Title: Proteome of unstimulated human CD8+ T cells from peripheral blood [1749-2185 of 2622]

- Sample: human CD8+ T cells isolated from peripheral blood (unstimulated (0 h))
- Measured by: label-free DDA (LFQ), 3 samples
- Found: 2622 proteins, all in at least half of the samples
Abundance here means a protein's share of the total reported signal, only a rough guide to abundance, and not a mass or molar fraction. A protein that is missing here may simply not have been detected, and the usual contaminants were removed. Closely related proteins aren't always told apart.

rank	gene	name	abundance (ppm)
1749	USP36	Ubiquitin carboxyl-terminal hydrolase 36	26
1750	HSPB1	Heat shock protein beta-1	26
1751	EEF1E1	Eukaryotic translation elongation factor 1 epsilon-1	26
1752	DCK	Deoxycytidine kinase	26
1753	CGGBP1	CGG triplet repeat-binding protein 1	26
1754	RALA	Ras-related protein Ral-A	26
1755	PRRC1	Protein PRRC1	26
1756	PLEKHO2	Pleckstrin homology domain-containing family O member 2	26
1757	BID	BH3-interacting domain death agonist	26
1758	STAT6	Signal transducer and activator of transcription 6	26
1759	LSM14A	Protein LSM14 homolog A	26
1760	HPCAL1/HPCA	Hippocalcin-like protein 1	26
1761	NDUFS4	NADH dehydrogenase [ubiquinone] iron-sulfur protein 4, mitochondrial	26
1762	CARD11	Caspase recruitment domain-containing protein 11	25
1763	RIGI	Antiviral innate immune response receptor RIG-I	25
1764	CUL4A	Cullin-4A	25
1765	OSBP	Oxysterol-binding protein 1	25
1766	GCHFR	GTP cyclohydrolase 1 feedback regulatory protein	25
1767	TTC1	Tetratricopeptide repeat protein 1	25
1768	CD5	T-cell surface glycoprotein CD5	25
1769	RBM4/RBM4B	RNA-binding protein 4	25
1770	NUDT2	Bis(5'-nucleosyl)-tetraphosphatase [asymmetrical]	25
1771	VPS4A	Vacuolar protein sorting-associated protein 4A	25
1772	CHLSN	Protein cholesin	25
1773	MAPK14	Mitogen-activated protein kinase 14	25
1774	NIT2	Omega-amidase NIT2	25
1775	AQR	RNA helicase aquarius	25
1776	HLA-F	HLA class I histocompatibility antigen, alpha chain F	25
1777	RRS1	Ribosome biogenesis regulatory protein homolog	25
1778	UTP18	U3 small nucleolar RNA-associated protein 18 homolog	25
1779	TAOK3	Serine/threonine-protein kinase TAO3	25
1780	FAM169A	Soluble lamin-associated protein of 75 kDa	25
1781	PRNP	Major prion protein	25
1782	PICALM	Phosphatidylinositol-binding clathrin assembly protein	25
1783	LRCH4	Leucine-rich repeat and calponin homology domain-containing protein 4	25
1784	PRKCH	Protein kinase C eta type	25
1785	RDH11	Retinol dehydrogenase 11	25
1786	IKZF3	Zinc finger protein Aiolos	25
1787	GET4	Golgi to ER traffic protein 4 homolog	25
1788	YTHDF2	YTH domain-containing family protein 2	25
1789	MPHOSPH10	U3 small nucleolar ribonucleoprotein protein MPP10	25
1790	HSDL2	Hydroxysteroid dehydrogenase-like protein 2	25
1791	CTSS	Cathepsin S	24
1792	NDUFB1	NADH dehydrogenase [ubiquinone] 1 beta subcomplex subunit 1	24
1793	PSD4	PH and SEC7 domain-containing protein 4	24
1794	TP53RK	EKC/KEOPS complex subunit TP53RK	24
1795	KRR1	KRR1 small subunit processome component homolog	24
1796	RFTN1	Raftlin	24
1797	CAMK4	Calcium/calmodulin-dependent protein kinase type IV	24
1798	PRP4K	Serine/threonine-protein kinase PRP4 homolog	24
1799	ELOB	Elongin-B	24
1800	BOP1	Ribosome biogenesis protein BOP1	24
1801	NUP54	Nucleoporin p54	24
1802	BSG	Basigin	24
1803	WDR37	WD repeat-containing protein 37	24
1804	CYB5R1	NADH-cytochrome b5 reductase 1	24
1805	AGO2	Protein argonaute-2	24
1806	ACYP1	Acylphosphatase-1	24
1807	CCDC12	Coiled-coil domain-containing protein 12	24
1808	RNASEH2B	Ribonuclease H2 subunit B	24
1809	ARFGAP2	ADP-ribosylation factor GTPase-activating protein 2	24
1810	SNX3	Sorting nexin-3	24
1811	RIPOR2	Rho family-interacting cell polarization regulator 2	24
1812	RIC8A	Chaperone Ric-8A	24
1813	MAP7D1	MAP7 domain-containing protein 1	24
1814	ACADSB	Short/branched chain specific acyl-CoA dehydrogenase, mitochondrial	24
1815	LIME1	Lck-interacting transmembrane adapter 1	24
1816	IGBP1	Immunoglobulin-binding protein 1	24
1817	MNDA	Myeloid cell nuclear differentiation antigen	24
1818	AP3D1	AP-3 complex subunit delta-1	24
1819	SMARCA2	SWI/SNF-related matrix-associated actin-dependent regulator of chromatin subfamily A member 2	24
1820	PRRC2A	Protein PRRC2A	23
1821	HDAC2	Histone deacetylase 2	23
1822	PDE12	2',5'-phosphodiesterase 12	23
1823	NUP107	Nuclear pore complex protein Nup107	23
1824	PNPO	Pyridoxine-5'-phosphate oxidase	23
1825	IAH1	Isoamyl acetate-hydrolyzing esterase 1 homolog	23
1826	XRCC1	DNA repair protein XRCC1	23
1827	EXOSC10	Exosome complex component 10	23
1828	PPM1F	Protein phosphatase 1F	23
1829	LAMTOR5	Ragulator complex protein LAMTOR5	23
1830	DNAJC7	DnaJ homolog subfamily C member 7	23
1831	TMX3	Protein disulfide-isomerase TMX3	23
1832	ELMO2	Engulfment and cell motility protein 2	23
1833	MLKL	Mixed lineage kinase domain-like protein	23
1834	TASOR	Protein TASOR	23
1835	STAT4	Signal transducer and activator of transcription 4	23
1836	ZC3H18	Zinc finger CCCH domain-containing protein 18	22
1837	MBNL1	Muscleblind-like protein 1	22
1838	SYPL1	Synaptophysin-like protein 1	22
1839	DNAJA1	DnaJ homolog subfamily A member 1	22
1840	CBFB	Core-binding factor subunit beta	22
1841	MSH2	DNA mismatch repair protein Msh2	22
1842	LEMD3	Inner nuclear membrane protein Man1	22
1843	ATP6V1H	V-type proton ATPase subunit H	22
1844	CASP3	Caspase-3	22
1845	COX7A2L	Cytochrome c oxidase subunit 7A2-like, mitochondrial	22
1846	NT5DC1	5'-nucleotidase domain-containing protein 1	22
1847	ACSF3	Malonate--CoA ligase ACSF3, mitochondrial	22
1848	SZRD1	SUZ RNA-binding domain-containing	22
1849	CENPV	Centromere protein V	22
1850	SLC25A22/SLC25A18	Mitochondrial glutamate carrier 1	22
1851	RNMT	mRNA cap guanine-N(7) methyltransferase	22
1852	KYAT3	Kynurenine--oxoglutarate transaminase 3	22
1853	LIG3	DNA ligase 3	22
1854	SF3B5	Splicing factor 3B subunit 5	22
1855	CTCF	Transcriptional repressor CTCF	22
1856	TRAPPC3	Trafficking protein particle complex subunit 3	22
1857	RRP9	U3 small nucleolar RNA-interacting protein 2	22
1858	SRPRA	Signal recognition particle receptor subunit alpha	21
1859	MT-ND5	NADH-ubiquinone oxidoreductase chain 5	21
1860	BCAS2	Pre-mRNA-splicing factor SPF27	21
1861	BRD4	Bromodomain-containing protein 4	21
1862	POLE3	DNA polymerase epsilon subunit 3	21
1863	CPSF1	Cleavage and polyadenylation specificity factor subunit 1	21
1864	PTGES2	Prostaglandin E synthase 2	21
1865	NRAS/HRAS/KRAS	GTPase NRas	21
1866	CPT1A	Carnitine O-palmitoyltransferase 1, liver isoform	21
1867	SUPT6H	Transcription elongation factor SPT6	21
1868	TSG101	Tumor susceptibility gene 101 protein	21
1869	APPL1	DCC-interacting protein 13-alpha	21
1870	PITRM1	Presequence protease, mitochondrial	21
1871	WDR44	WD repeat-containing protein 44	21
1872	NIPSNAP2	Protein NipSnap homolog 2	21
1873	PGAM5	Serine/threonine-protein phosphatase PGAM5, mitochondrial	21
1874	RAE1	mRNA export factor RAE1	21
1875	NOC4L	Nucleolar complex protein 4 homolog	21
1876	CNPY3	Protein canopy homolog 3	21
1877	NCK1	SH2/SH3 adapter protein NCK1	21
1878	EPS15L1	Epidermal growth factor receptor substrate 15-like 1	21
1879	RASSF2	Ras association domain-containing protein 2	21
1880	PRKD2	Serine/threonine-protein kinase D2	21
1881	MAPK3	Mitogen-activated protein kinase 3	21
1882	ACADS	Short-chain specific acyl-CoA dehydrogenase, mitochondrial	21
1883	SBF1	Myotubularin-related protein 5	21
1884	TP53BP1	TP53-binding protein 1	21
1885	GTPBP1	GTP-binding protein 1	21
1886	NUDCD2	NudC domain-containing protein 2	21
1887	TNPO3	Transportin-3	21
1888	TRMT6	tRNA (adenine(58)-N(1))-methyltransferase non-catalytic subunit TRM6	20
1889	ABCF2	ATP-binding cassette sub-family F member 2	20
1890	RAB21	Ras-related protein Rab-21	20
1891	HEXA	Beta-hexosaminidase subunit alpha	20
1892	NELFCD	Negative elongation factor C/D	20
1893	DBT	Lipoamide acyltransferase component of branched-chain alpha-keto acid dehydrogenase complex, mitochondrial	20
1894	MYADM	Myeloid-associated differentiation marker	20
1895	ACBD3	Golgi resident protein GCP60	20
1896	PFDN4	Prefoldin subunit 4	20
1897	NSUN5	28S rRNA (cytosine-C(5))-methyltransferase	20
1898	PUS1	Pseudouridylate synthase 1 homolog	20
1899	GSTM3	Glutathione S-transferase Mu 3	20
1900	SUPT4H1	Transcription elongation factor SPT4	20
1901	SMS	Spermine synthase	20
1902	GMIP	GEM-interacting protein	20
1903	ASH2L	Set1/Ash2 histone methyltransferase complex subunit ASH2	20
1904	ISOC1	Isochorismatase domain-containing protein 1	20
1905	ADPGK	ADP-dependent glucokinase	20
1906	TPD52	Tumor protein D52	20
1907	TRIP12	E3 ubiquitin-protein ligase TRIP12	20
1908	RRP1B	Ribosomal RNA processing protein 1 homolog B	20
1909	ABI3	ABI gene family member 3	20
1910	PRKCD	Protein kinase C delta type	20
1911	ARHGAP27	Rho GTPase-activating protein 27	20
1912	PCIF1	mRNA (2'-O-methyladenosine-N(6)-)-methyltransferase	20
1913	STOM	Stomatin	20
1914	TUBGCP3	Gamma-tubulin complex component 3	20
1915	NOL9	Polynucleotide 5'-hydroxyl-kinase NOL9	20
1916	CDK9	Cyclin-dependent kinase 9	20
1917	ARHGEF2	Rho guanine nucleotide exchange factor 2	20
1918	STX7	Syntaxin-7	20
1919	AP2S1	AP-2 complex subunit sigma	20
1920	RAC1	Ras-related C3 botulinum toxin substrate 1	20
1921	GOLGA3	Golgin subfamily A member 3	20
1922	HMGCL	Hydroxymethylglutaryl-CoA lyase, mitochondrial	20
1923	NADK2	NAD kinase 2, mitochondrial	19
1924	PPP1R11	E3 ubiquitin-protein ligase PPP1R11	19
1925	SP1	Transcription factor Sp1	19
1926	EPS15	Epidermal growth factor receptor substrate 15	19
1927	NDUFA7	NADH dehydrogenase [ubiquinone] 1 alpha subcomplex subunit 7	19
1928	FKBP2	Peptidyl-prolyl cis-trans isomerase FKBP2	19
1929	CCDC124	Coiled-coil domain-containing protein 124	19
1930	GFM1	Elongation factor G, mitochondrial	19
1931	PITPNA	Phosphatidylinositol transfer protein alpha isoform	19
1932	DNM1L	Dynamin-1-like protein	19
1933	PPM1A	Protein phosphatase 1A	19
1934	DFFA	DNA fragmentation factor subunit alpha	19
1935	ITGB1	Integrin beta-1	19
1936	CDC42SE2	CDC42 small effector protein 2	19
1937	TACC3	Transforming acidic coiled-coil-containing protein 3	19
1938	FLYWCH2	FLYWCH family member 2	19
1939	BOD1L1	Biorientation of chromosomes in cell division protein 1-like 1	19
1940	BCAT2	Branched-chain-amino-acid aminotransferase, mitochondrial	19
1941	CD74	HLA class II histocompatibility antigen gamma chain	19
1942	IMPDH1	Inosine-5'-monophosphate dehydrogenase 1	19
1943	BRCC3	Lys-63-specific deubiquitinase BRCC36	19
1944	PFDN6	Prefoldin subunit 6	19
1945	TXNDC12	Thioredoxin domain-containing protein 12	19
1946	STXBP3	Syntaxin-binding protein 3	19
1947	GTF2B	Transcription initiation factor IIB	19
1948	CSNK2B	Casein kinase II subunit beta	19
1949	ESF1	ESF1 homolog	19
1950	EPHX2	Bifunctional epoxide hydrolase 2	19
1951	PWP1	Periodic tryptophan protein 1 homolog	19
1952	CLNS1A	Methylosome subunit pICln	19
1953	THOC6	THO complex subunit 6	19
1954	SLC35A4	SLC35A4 upstream open reading frame protein	19
1955	TXLNA	Alpha-taxilin	19
1956	FTL	Ferritin light chain	19
1957	CCDC88B	Coiled-coil domain-containing protein 88B	18
1958	TRADD	Tumor necrosis factor receptor type 1-associated DEATH domain protein	18
1959	EXOSC3	Exosome complex component RRP40	18
1960	UBE4A	Ubiquitin conjugation factor E4 A	18
1961	MAP2K3	Dual specificity mitogen-activated protein kinase kinase 3	18
1962	NCOA5	Nuclear receptor coactivator 5	18
1963	PHF1	PHD finger protein 1	18
1964	PPP1R2B/PPP1R2	Protein phosphatase inhibitor 2 family member B	18
1965	SULT1B1	Sulfotransferase 1B1	18
1966	TIMM50	Mitochondrial import inner membrane translocase subunit TIM50	18
1967	BYSL	Bystin	18
1968	ARHGAP15	Rho GTPase-activating protein 15	18
1969	CHMP1A	Charged multivesicular body protein 1a	18
1970	SARS2	Serine--tRNA ligase, mitochondrial	18
1971	UTP14A	U3 small nucleolar RNA-associated protein 14 homolog A	18
1972	DRAP1	Dr1-associated corepressor	18
1973	DPP4	Dipeptidyl peptidase 4	18
1974	FN3KRP	Ketosamine-3-kinase	18
1975	ELP3	Elongator complex protein 3	18
1976	VCPIP1	Deubiquitinating protein VCPIP1	18
1977	CFAP20	Cilia- and flagella-associated protein 20	18
1978	PIP4K2B	Phosphatidylinositol 5-phosphate 4-kinase type-2 beta	18
1979	APOL2	Apolipoprotein L2	18
1980	SPAG7	Sperm-associated antigen 7	18
1981	PLAA	Phospholipase A-2-activating protein	18
1982	PIP4K2C	Phosphatidylinositol 5-phosphate 4-kinase type-2 gamma	18
1983	DRG2	Developmentally-regulated GTP-binding protein 2	18
1984	VPS26B	Vacuolar protein sorting-associated protein 26B	18
1985	HLA-DRB1	HLA class II histocompatibility antigen, DRB1 beta chain	18
1986	MPDU1	Mannose-P-dolichol utilization defect 1 protein	18
1987	CWC15	Spliceosome-associated protein CWC15 homolog	18
1988	ERGIC1	Endoplasmic reticulum-Golgi intermediate compartment protein 1	17
1989	NFYC	Nuclear transcription factor Y subunit gamma	17
1990	GNL3	Guanine nucleotide-binding protein-like 3	17
1991	ATP6V1E1	V-type proton ATPase subunit E 1	17
1992	RAP1GDS1	Rap1 GTPase-GDP dissociation stimulator 1	17
1993	BMS1	Ribosome biogenesis protein BMS1 homolog	17
1994	ARL6IP4	ADP-ribosylation factor-like protein 6-interacting protein 4	17
1995	PFKM	ATP-dependent 6-phosphofructokinase, muscle type	17
1996	CCNK	Cyclin-K	17
1997	RSU1	Ras suppressor protein 1	17
1998	IBA57	Iron-sulfur cluster assembly factor IBA57, mitochondrial	17
1999	FLI1	Friend leukemia integration 1 transcription factor	17
2000	KPNA4	Importin subunit alpha-3	17
2001	USP24	Ubiquitin carboxyl-terminal hydrolase 24	17
2002	ADNP	Activity-dependent neuroprotector homeobox protein	17
2003	HIBCH	3-hydroxyisobutyryl-CoA hydrolase, mitochondrial	17
2004	ACOT9	Acyl-coenzyme A thioesterase 9, mitochondrial	17
2005	LIPA	Lysosomal acid lipase/cholesteryl ester hydrolase	17
2006	PPP4R3A	Serine/threonine-protein phosphatase 4 regulatory subunit 3A	17
2007	BCL11B	B-cell lymphoma/leukemia 11B	17
2008	RECQL5	ATP-dependent DNA helicase Q5	17
2009	RTF2	Replication termination factor 2	17
2010	PIN1	Peptidyl-prolyl cis-trans isomerase NIMA-interacting 1	17
2011	TUBG2/TUBG1	Tubulin gamma-2 chain	17
2012	FAM98A	Protein FAM98A	17
2013	PRKAA1	5'-AMP-activated protein kinase catalytic subunit alpha-1	16
2014	UBE2L6	Ubiquitin/ISG15-conjugating enzyme E2 L6	16
2015	CHMP2A	Charged multivesicular body protein 2a	16
2016	PPID	Peptidyl-prolyl cis-trans isomerase D	16
2017	APOOL	MICOS complex subunit MIC27	16
2018	XPC	DNA repair protein complementing XP-C cells	16
2019	SREK1	Splicing regulatory glutamine/lysine-rich protein 1	16
2020	ARF5	ADP-ribosylation factor 5	16
2021	WDR18	WD repeat-containing protein 18	16
2022	NT5C	5'(3')-deoxyribonucleotidase, cytosolic type	16
2023	TRMT10C	tRNA methyltransferase 10 homolog C	16
2024	FOXP1	Forkhead box protein P1	16
2025	MARK2	Serine/threonine-protein kinase MARK2	16
2026	TBC1D15	TBC1 domain family member 15	16
2027	ERAP2	Endoplasmic reticulum aminopeptidase 2	16
2028	LBH	Protein LBH	16
2029	S100P	Protein S100-P	16
2030	MRPL49	Large ribosomal subunit protein mL49	16
2031	DNPH1	5-hydroxymethyl-dUMP N-hydrolase	16
2032	POLR2M	DNA-directed RNA polymerase II subunit GRINL1A, isoforms 4/5	16
2033	BUD23	18S rRNA (guanine-N(7))-methyltransferase	16
2034	BDH2	Dehydrogenase/reductase SDR family member 6	16
2035	NAA50	N-alpha-acetyltransferase 50	16
2036	KDM3A	Lysine-specific demethylase 3A	16
2037	IDE	Insulin-degrading enzyme	16
2038	EDC3	Enhancer of mRNA-decapping protein 3	16
2039	GLB1	Beta-galactosidase	16
2040	RNASEH2A	Ribonuclease H2 subunit A	15
2041	APOBR	Apolipoprotein B receptor	15
2042	GMPPB	Mannose-1-phosphate guanylyltransferase catalytic subunit beta	15
2043	HM13	Signal peptide peptidase	15
2044	METAP1	Methionine aminopeptidase 1	15
2045	NUP160	Nuclear pore complex protein Nup160	15
2046	STK17B	Serine/threonine-protein kinase 17B	15
2047	PAF1	RNA polymerase II-associated factor 1 homolog	15
2048	QRICH1	Transcriptional regulator QRICH1	15
2049	DNMT1	DNA (cytosine-5)-methyltransferase 1	15
2050	MMUT	Methylmalonyl-CoA mutase, mitochondrial	15
2051	MT-ND4	NADH-ubiquinone oxidoreductase chain 4	15
2052	OAS3	2'-5'-oligoadenylate synthase 3	15
2053	FGFR1OP2	FGFR1 oncogene partner 2	15
2054	SDHC	Succinate dehydrogenase cytochrome b560 subunit, mitochondrial	15
2055	PSAT1	Phosphoserine aminotransferase	15
2056	PES1	Pescadillo homolog	15
2057	EXOSC2	Exosome complex component RRP4	15
2058	NDUFAF3	NADH dehydrogenase [ubiquinone] 1 alpha subcomplex assembly factor 3	15
2059	MMS19	MMS19 nucleotide excision repair protein homolog	15
2060	CUL2	Cullin-2	15
2061	RASA2	Ras GTPase-activating protein 2	15
2062	MARCKSL1	MARCKS-related protein	15
2063	PPP1R14B	Protein phosphatase 1 regulatory subunit 14B	15
2064	EXOSC7	Exosome complex component RRP42	15
2065	PANK4	4'-phosphopantetheine phosphatase	15
2066	WDR3	WD repeat-containing protein 3	15
2067	CSDE1	Cold shock domain-containing protein E1	15
2068	BROX	BRO1 domain-containing protein BROX	15
2069	WDR5	WD repeat-containing protein 5	15
2070	WDR12	Ribosome biogenesis protein WDR12	15
2071	NUDCD1	NudC domain-containing protein 1	15
2072	RGS14	Regulator of G-protein signaling 14	15
2073	KDM2A	Lysine-specific demethylase 2A	15
2074	SAMD9	Sterile alpha motif domain-containing protein 9	15
2075	RRP12	RRP12-like protein	15
2076	OCIAD2	OCIA domain-containing protein 2	15
2077	PPP4C	Serine/threonine-protein phosphatase 4 catalytic subunit	15
2078	NOP10	H/ACA ribonucleoprotein complex subunit 3	15
2079	ABI1	Abl interactor 1	15
2080	MCCC2	Methylcrotonoyl-CoA carboxylase beta chain, mitochondrial	15
2081	SAP30BP	SAP30-binding protein	15
2082	FKBP15	FK506-binding protein 15	14
2083	MEN1	Menin	14
2084	DPP9	Dipeptidyl peptidase 9	14
2085	INPP4A	Inositol polyphosphate-4-phosphatase type I A	14
2086	ANKFY1	Rabankyrin-5	14
2087	NPM3	Nucleoplasmin-3	14
2088	NOL6	Nucleolar protein 6	14
2089	GMPPA	Mannose-1-phosphate guanylyltransferase regulatory subunit alpha	14
2090	NOMO1/NOMO3/NOMO2	BOS complex subunit NOMO1	14
2091	METTL3	N(6)-adenosine-methyltransferase catalytic subunit METTL3	14
2092	RBM22	Pre-mRNA-splicing factor RBM22	14
2093	SDCBP	Syntenin-1	14
2094	CAMK2G	Calcium/calmodulin-dependent protein kinase type II subunit gamma	14
2095	RALB	Ras-related protein Ral-B	14
2096	NUP85	Nuclear pore complex protein Nup85	14
2097	LAS1L	Ribosomal biogenesis protein LAS1L	14
2098	DNAH1	Dynein axonemal heavy chain 1	14
2099	PHF6	PHD finger protein 6	14
2100	HSPA14	Heat shock 70 kDa protein 14	14
2101	HBS1L	HBS1-like protein	14
2102	AGO1	Protein argonaute-1	14
2103	UBXN4	UBX domain-containing protein 4	14
2104	COMT	Catechol O-methyltransferase	14
2105	NELFE	Negative elongation factor E	14
2106	FTH1	Ferritin heavy chain	14
2107	CLASP2	CLIP-associating protein 2	14
2108	PTPRD	Receptor-type tyrosine-protein phosphatase delta	14
2109	NEK7	Serine/threonine-protein kinase Nek7	14
2110	NOP14	Nucleolar protein 14	14
2111	GHITM	Growth hormone-inducible transmembrane protein	14
2112	UNC45A	Protein unc-45 homolog A	14
2113	SNRNP27	U4/U6.U5 small nuclear ribonucleoprotein 27 kDa protein	14
2114	PRPSAP1	Phosphoribosyl pyrophosphate synthase-associated protein 1	14
2115	ARRB1	Beta-arrestin-1	14
2116	MCM3	DNA replication licensing factor MCM3	14
2117	RNASEH2C	Ribonuclease H2 subunit C	14
2118	CLYBL	Citramalyl-CoA lyase, mitochondrial	14
2119	DGKZ	Diacylglycerol kinase zeta	13
2120	C16orf54	Transmembrane protein C16orf54	13
2121	ANKHD1	Ankyrin repeat and KH domain-containing protein 1	13
2122	ARSA	Arylsulfatase A	13
2123	RABL6	Rab-like protein 6	13
2124	CD3G	T-cell surface glycoprotein CD3 gamma chain	13
2125	NDUFA11	NADH dehydrogenase [ubiquinone] 1 alpha subcomplex subunit 11	13
2126	HACD3	Very-long-chain (3R)-3-hydroxyacyl-CoA dehydratase 3	13
2127	MAP1S	Microtubule-associated protein 1S	13
2128	NDUFAF2	NADH dehydrogenase [ubiquinone] 1 alpha subcomplex assembly factor 2	13
2129	ACSL4	Long-chain-fatty-acid--CoA ligase 4	13
2130	ZNF22	Zinc finger protein 22	13
2131	IPCEF1	Interactor protein for cytohesin exchange factors 1	13
2132	PPIE	Peptidyl-prolyl cis-trans isomerase E	13
2133	EVI2B	Protein EVI2B	13
2134	EEFSEC	Selenocysteine-specific elongation factor	13
2135	RPL7L1	Ribosomal protein uL30-like	13
2136	GTF2F1	General transcription factor IIF subunit 1	13
2137	ELP1	Elongator complex protein 1	13
2138	ABR	Active breakpoint cluster region-related protein	13
2139	RAB18	Ras-related protein Rab-18	13
2140	ECI2	Enoyl-CoA delta isomerase 2	13
2141	CWF19L1	CWF19-like protein 1	13
2142	LAT	Linker for activation of T-cells family member 1	13
2143	PREB	Guanine nucleotide-exchange factor SEC12	13
2144	CDC40	Pre-mRNA-processing factor 17	13
2145	EEIG1	Early estrogen-induced gene 1 protein	13
2146	NDUFB5	NADH dehydrogenase [ubiquinone] 1 beta subcomplex subunit 5, mitochondrial	13
2147	PTDSS1	Phosphatidylserine synthase 1	13
2148	CSTF3	Cleavage stimulation factor subunit 3	13
2149	PAG1	Phosphoprotein associated with glycosphingolipid-enriched microdomains 1	13
2150	GLRX5	Glutaredoxin-related protein 5, mitochondrial	13
2151	HNRNPLL	Heterogeneous nuclear ribonucleoprotein L-like	13
2152	GZMB	Granzyme B	13
2153	RFC5	Replication factor C subunit 5	13
2154	TNIK	TRAF2 and NCK-interacting protein kinase	13
2155	VPS26A	Vacuolar protein sorting-associated protein 26A	13
2156	HAT1	Histone acetyltransferase type B catalytic subunit	13
2157	MRPL4	Large ribosomal subunit protein uL4m	13
2158	CHMP7	Charged multivesicular body protein 7	13
2159	PDPR	Pyruvate dehydrogenase phosphatase regulatory subunit, mitochondrial	12
2160	RBM33	RNA-binding protein 33	12
2161	MCMBP	Mini-chromosome maintenance complex-binding protein	12
2162	RSRC2	Arginine/serine-rich coiled-coil protein 2	12
2163	DTD1	D-aminoacyl-tRNA deacylase 1	12
2164	DERA	Deoxyribose-phosphate aldolase	12
2165	TPM2	Tropomyosin beta chain	12
2166	NUP188	Nucleoporin NUP188	12
2167	SPCS1	Signal peptidase complex subunit 1	12
2168	GRIPAP1	GRIP1-associated protein 1	12
2169	BDH1	D-beta-hydroxybutyrate dehydrogenase, mitochondrial	12
2170	HGS	Hepatocyte growth factor-regulated tyrosine kinase substrate	12
2171	SYNE3	Nesprin-3	12
2172	STX4	Syntaxin-4	12
2173	SORD	Sorbitol dehydrogenase	12
2174	OARD1	ADP-ribose glycohydrolase OARD1	12
2175	RING1	E3 ubiquitin-protein ligase RING1	12
2176	EIF1AD	Probable RNA-binding protein EIF1AD	12
2177	TMEM33	Transmembrane protein 33	12
2178	HDHD5	Haloacid dehalogenase-like hydrolase domain-containing 5	12
2179	BAG5	BAG family molecular chaperone regulator 5	12
2180	ARL3	ADP-ribosylation factor-like protein 3	12
2181	UTP15	U3 small nucleolar RNA-associated protein 15 homolog	12
2182	DDX3Y	ATP-dependent RNA helicase DDX3Y	12
2183	PLCL2	Inactive phospholipase C-like protein 2	12
2184	USP10	Ubiquitin carboxyl-terminal hydrolase 10	12
2185	HLA-E	HLA class I histocompatibility antigen, alpha chain E	12